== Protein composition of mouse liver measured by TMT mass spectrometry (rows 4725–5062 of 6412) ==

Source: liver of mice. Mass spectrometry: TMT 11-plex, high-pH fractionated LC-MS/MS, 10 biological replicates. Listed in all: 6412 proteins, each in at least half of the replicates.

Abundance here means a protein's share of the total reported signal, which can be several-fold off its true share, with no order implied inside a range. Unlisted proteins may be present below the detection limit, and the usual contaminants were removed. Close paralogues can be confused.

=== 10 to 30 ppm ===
- 1110065P20Rik [V9GXF1]
- 2900026A02Rik [A0A1B0GR85]
- Abcd4 [O89016]
- Acnat2 [Q8BGG9]
- Ahr [Q3U5D9]
- Ak6 [Q8VCP8]
- Alas2 [A2AFM0]
- Als2cl [A0A0R4J1X4]
- Anapc4 [Q3TI31]
- Antxr2 [A0A0G2JE26]
- Anxa13 [Q99JG3]
- Apcs [Q4JFI8]
- Aplp2 [Q61482]
- Apod [P51910]
- Arhgap21 [B7ZCJ1]
- Arhgap26 [Q6ZQ82]
- Arhgef11 [Q68FM7]
- Arid1b [E9Q4N7]
- Arl14ep [Q8BIX3]
- Arl2 [Q9D0J4]
- Arl6ip1 [Q3TIC7]
- Arnt2 [Q61324]
- Arpp19 [E9Q827]
- Asap2 [Q6A074]
- Asb6 [Q6BCN6]
- Atg101 [Q9D8Z6]
- Atp9a [Q6DI68]
- B3gat3 [D4Q8F9]
- Bcar1 [Q3TJB5]
- Bid [P70444]
- Bloc1s1 [O55102]
- Bloc1s2 [Q9CWG9]
- Bloc1s4 [Q8VED2]
- Borcs6 [Q9D6W8]
- Caap1 [Q3TUU0]
- Cacfd1 [Q8BG21]
- Cacul1 [Q8R0X2]
- Capg [Q3TNN6]
- Cbfb [Q08024]
- Ccdc50 [Q810U5]
- Ccdc86 [Q9JJ89]
- Cd38 [P56528]
- Cd44 [A2APM2]
- Cd99l2 [Q8BIF0]
- Cdadc1 [G3UW39]
- Cdc23 [A0A0R4J1W7]
- Cdkn2aipnl [Q9D211]
- Cfd [Q3UP47]
- Chchd6 [Q91VN4]
- Chd8 [Q09XV5]
- Clasrp [Q8CFC7]
- Clcn4 [Q61418]
- Clec4g [Q8BNX1]
- Cnot10 [Q8BH15]
- Coa5 [Q99M07]
- Commd1 [A2RSF1]
- Cox17 [Q54AC6]
- Cpeb2 [E9Q969]
- Cpsf4 [E0CXT7]
- Ctsk [Q545T0]
- Ctu2 [Q3U308]
- Cux1 [H3BJN3]
- Cyp2c65 [Q148B1]
- Cyp4a31 [F8WGU9]
- Dap [Q91XC8]
- Ddx47 [Q4VBG1]
- Dennd4a [E9Q8V6]
- Dhx37 [Q6NZL1]
- Dhx8 [Q5DTN5]
- Dnajc28 [E9Q1L7]
- Dnph1 [Q80VJ3]
- Drap1 [D3YY09]
- Dtnbp1 [K3W4R3]
- Dusp28 [Q8BTR5]
- E2f4 [Q8R0K9]
- Edc3 [Q8K2D3]
- Eef1akmt1 [A0A0D2X7Z2]
- Emd [O08579]
- Ep300 [B2RWS6]
- Epdr1 [Q99M71]
- Erbb3 [Q61526]
- Ercc2 [O08811]
- Eri3 [Q8C460]
- Errfi1 [Q3TJN8]
- Etnk1 [Q8BZY0]
- Exosc1 [Q9DAA6]
- Exosc8 [Q571G2]
- Fam120c [B7ZW94]
- Fam185a [Q7TPD2]
- Fbln5 [A0A1Y7VJW9]
- Fbxl15 [Q91W61]
- Fbxl4 [Q8BH70]
- Fbxo38 [Q8BMI0]
- Fbxo7 [Q3U7U3]
- Fen1 [Q8C5X6]
- Fitm2 [P59266]
- Fmnl2 [A2APV2]
- Foxa2 [G5E8P5]
- Gabpa [Q00422]
- Galnt1 [O08912]
- Garem1 [Q3UFT3]
- Gatc [Q8CBY0]
- Ghr [P16882]
- Gigyf1 [Q99MR1]
- Gla [Q8BGZ6]
- Glrx2 [Q6P0X6]
- Gltp [Q3U011]
- Gm16286 [Q9CQX6]
- Gorasp1 [Q91X51]
- Gpaa1 [Q9WTK3]
- Gpr180 [Q8BPS4]
- Gps2 [Q921N8]
- Gpx7 [Q99LJ6]
- Grk2 [Q99MK8]
- Grn [Q3TW77]
- Gstp3 [F6RWR5]
- Gtf2a2 [Q80ZM7]
- Gtf2b [Q3ULN2]
- Gtf2h2 [Q91YN8]
- Gys1 [Q9Z1E4]
- H2-T23 [O98032]
- H3c1 [P68433]
- Hamp [Q9EQ21]
- Hbb-bh1 [P04444]
- Hectd4 [E9Q2E4]
- Hgsnat [Q3UDW8]
- Hnf1a [P22361]
- Homer3 [Q99JP6]
- Hyal1 [Q91ZJ9]
- Hycc1 [Q6P9N1]
- Ifit3b [E9PV48]
- Inpp5d [Q9ES52]
- Inpp5k [Q5ND43]
- Ints12 [Q9D168]
- Ip6k1 [Q6A097]
- Ipo8 [Q7TMY7]
- Jmy [A0A0R4J0V4]
- Jpt1 [P97825]
- Kat8 [Q3V268]
- Klb [Q99N32]
- Klc1 [Q8CD76]
- Klhl9 [Q6ZPT1]
- Krr1 [Q8BGA5]
- Kti12 [Q9D1R2]
- Kxd1 [E9QNP0]
- Lamtor2 [Q9JHS3]
- Lpin1 [E9QKQ5]
- Man1b1 [A2AJ15]
- Map1lc3b [M0QWC2]
- Map2k6 [P70236]
- Mapda [Q80SY6]
- Mapt [A2A5Y6]
- Mcm3ap [Q80TX5]
- Mcrip2 [Q9CQB2]
- Metap1d [Q9CPW9]
- Micu2 [Q8CD10]
- Mief1 [B2RPW2]
- Mlkl [Q9D2Y4]
- Mlx [A2BFB0]
- Mrpl52 [Q9D0Y8]
- Mtmr12 [Q80TA6]
- Mtmr2 [Q9Z2D1]
- Mup20 [Q5FW60]
- Myl9 [Q9CQ19]
- Naa30 [E9QMB7]
- Nab2 [Q3TBL2]
- Napsa [Q3TDT8]
- Nat8 [Q9JIY7]
- Nat8f5 [Q9QXS8]
- Nat9 [Q3UG98]
- Ncald [Q91X97]
- Nckap1l [Q8K1X4]
- Ndc1 [Q8VCB1]
- Ndel1 [Q9ERR1]
- Ndufa1 [O35683]
- Ndufb1 [P0DN34]
- Nectin1 [Q9JKF6]
- Nedd1 [P33215]
- Nelfe [P19426]
- Nfix [D3YZ00]
- Ngdn [Q9DB96]
- Nifk [Q91VE6]
- Nol11 [Q8BJW5]
- Nol6 [Q8R5K4]
- Notch2 [O35516]
- Npm3 [Q3TAH3]
- Oas1a [P11928]
- Ocln [B2RS24]
- Osgepl1 [Q6PEB4]
- Pan2 [Q8BGF7]
- Parl [Q5XJY4]
- Parp10 [Q8CIE4]
- Parp16 [Q91YU2]
- Pdrg1 [Q3UKN2]
- Phaf1 [Q922R1]
- Phospho1 [Q8R2H9]
- Pi4k2b [Q8CBQ5]
- Pigu [Q3TAA8]
- Pih1d1 [Q9CQJ2]
- Pnpla7 [A2AJ88]
- Pofut2 [Q3V1L7]
- Poglut2 [Q9JHP7]
- Pole3 [A0A0R4J091]
- Polg2 [Q0VES3]
- Polrmt [Q3U3J3]
- Ppil3 [Q9D6L8]
- Ppp1r11 [A5A4Y9]
- Ppp2r2d [Q925E7]
- Prcc [Q9EQC8]
- Prkg1 [P0C605]
- Prmt3 [Q922H1]
- Proser2 [Q8C5R2]
- Psph [Q99LS3]
- Ptar1 [E9QAB6]
- Ptcd1 [Q3UCI6]
- Ptgis [Q8BXC0]
- Ptpn9 [O35239]
- Pwp2 [Q8BU03]
- Pxdc1 [Q8JZU6]
- Q8K039, Uncharacterized protein KIAA1143 homolog
- Q9CYS6, Uncharacterized protein C2orf72 homolog
- Rab13 [Q0PD42]
- Rab3a [Q0PD63]
- Rabl6 [Q5U3K5]
- Rbck1 [Q9WUB0]
- Rbis [Q0VG62]
- Rbm12b1 [Q80YR9]
- Rcl1 [Q3THS8]
- Reep3 [A0A1W2P8A8]
- Rel [A4QPD3]
- Reps2 [B9EI38]
- Retreg3 [Q9CQV4]
- Rexo4 [Q6PAQ4]
- Rhod [P97348]
- Ric8a [Q3TIR3]
- Rnaseh2a [Q9CWY8]
- Romo1 [P60603]
- Rpa3 [Q9CQ71]
- Rpf2 [Q9JJ80]
- Rpp30 [O88796]
- Rprd2 [Q6NXI6]
- Rps4l [Q3V1Z5]
- Rrp15 [Q9CYX7]
- Rrp36 [Q3UFY0]
- Rrp7a [D3U0D6]
- Scaf8 [Q6DID3]
- Scap [Q6GQT6]
- Sco2 [Q8VCL2]
- Sdc4 [O35988]
- Sdcbp [O08992]
- Sdhaf2 [Q8C6I2]
- Secisbp2 [Q3U1C4]
- Selenoh [Q3UQA7]
- Sh2d4a [Q9D7V1]
- Sh3bgrl2 [Q8BG73]
- Sh3d19 [Q91X43]
- Shroom2 [A7TU71]
- Sipa1 [Q5DTP8]
- Sirt4 [Q8R216]
- Sirt7 [Q8BKJ9]
- Slc17a5 [Q8BN82]
- Slc25a46 [Q9CQS4]
- Slc30a7 [Q9JKN1]
- Slc38a10 [J3QNE8]
- Slc39a14 [Q75N73]
- Slco1a4 [Q9EP96]
- Slco2a1 [Q3TED0]
- Smarcal1 [Q8BJL0]
- Smg1 [Q8BKX6]
- Smim12 [Q78RX3]
- Snx14 [G3UX33]
- Snx18 [Q8C788]
- Snx33 [Q4VAA7]
- Spcs1 [Q9D958]
- Srxn1 [A2AQU8]
- Ssu72 [Q9CY97]
- St3gal4 [Q91Y74]
- St6gal1 [Q64685]
- Stag1 [Q9D3E6]
- Stk3 [Q9JI10]
- Strn4 [P58404]
- Stx16 [F6X4N5]
- Stxbp1 [O08599]
- Sult1e1 [P49891]
- Sumo2 [P61957]
- Syne1 [A0A1L1STC6]
- Szrd1 [Q6NXN1]
- Taf4 [E9QAP7]
- Tamm41 [G5E881]
- Tbk1 [A1L361]
- Tcaim [G3X983]
- Tex10 [Q3URQ0]
- Thoc6 [Q5U4D9]
- Tmbim6 [Q9D2C7]
- Tmem201 [A2A8U2]
- Tmem70 [A0A0R4J272]
- Tmod1 [P49813]
- Tmx4 [Q8C0L0]
- Tox4 [Q6A006]
- Tprkb [Q8QZZ7]
- Tram2 [Q924Z5]
- Trappc1 [Q14BF8]
- Triap1 [Q9D8Z2]
- Trim26 [J3QN94]
- Trim65 [Q8BFW4]
- Trip6 [Q9Z1Y4]
- Trmt11 [E9QKG3]
- Trp53bp2 [E9QJU8]
- Tspan9 [Q8BJU2]
- Tsr1 [Q5SWD9]
- Ttn [A2ASS6]
- Tusc2 [Q9WVF8]
- Twf2 [Q9Z0P5]
- Txnl4a [P83877]
- Ubac2 [Q8R1K1]
- Ube2f [Q9CY34]
- Ubr7 [Q52KC0]
- Uri1 [Q3TLD5]
- Uros [Q3UG55]
- Usp3 [Q91W36]
- Utp11 [Q9CZJ1]
- Vamp3 [P63024]
- Vps37a [Q8CHS8]
- Vps37b [Q8R0J7]
- Vsir [A0A171EBK7]
- Wdr53 [Q9DB94]
- Wdr73 [Q9CWR1]
- Wfs1 [P56695]
- Wtap [E0CYH0]
- Wwc2 [Q6NXJ0]
- Zbtb7a [B7ZWA9]
- Zcchc24 [B2RVL6]
- Zdhhc5 [Q8VDZ4]
- Zfand2b [Q91X58]
- Zfp36l1 [P23950]
- Znf207 [Q9JMD0]
- Znf318 [Q99PP2]
- Zswim8 [Q3UHH1]